Polar metabolites in mouse cerebral cortex after focused microwave fixation

Cortex was dissected from mice killed by focused microwave irradiation, which stops brain enzyme activity almost instantly and so limits the metabolic changes that continue after death. The frozen tissue was ground, and its polar fraction was extracted, derivatized and analysed by gas chromatography–mass spectrometry.

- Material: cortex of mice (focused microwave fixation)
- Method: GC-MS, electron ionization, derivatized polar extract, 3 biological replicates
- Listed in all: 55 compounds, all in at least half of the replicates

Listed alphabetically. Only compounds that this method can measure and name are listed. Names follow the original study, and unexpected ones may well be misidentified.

- 2-Ketoisocaproic acid
- 2-Oxoglutaric acid
- 3-Phosphoglyceric acid
- Adenine
- Alanine
- AMP
- Aspartic acid
- beta-Alanine
- Cholesterol
- Citric acid
- Creatinine
- Dehydroascorbic acid
- Dihydroxyacetone phosphate
- Fructose
- Fructose 6-phosphate
- Fumaric acid
- GABA
- Galactose
- Glucose
- Glucose 6-phosphate
- Glutamic acid
- Glutamine
- Glycerol 1-phosphate
- Glycine
- Glycogen
- Glycolic acid
- Hypotaurine
- Lactic acid
- Leucine or Isoleucine
- Lysine
- Malic acid
- Methionine
- myo-Inositol
- N-Acetylaspartic acid
- Nicotinamide
- Palmitic acid
- Pantothenic acid
- Phenylalanine
- Phosphoenolpyruvic acid
- Phosphoric acid
- Proline
- Pyrophosphate
- Pyruvic acid
- Ribose
- Ribose 5-phosphate
- Serine
- Sorbitol
- Stearic acid
- Succinic acid
- Taurine
- Threonic acid
- Threonine
- Tryptophan
- Tyrosine
- Valine

Energy-metabolism intermediates make up much of the list, including glucose, glucose 6-phosphate, phosphoenolpyruvate, pyruvate, lactate and the TCA cycle acids. Glutamate, glutamine, GABA, taurine and N-acetylaspartate, which are typical of brain tissue, are also detected.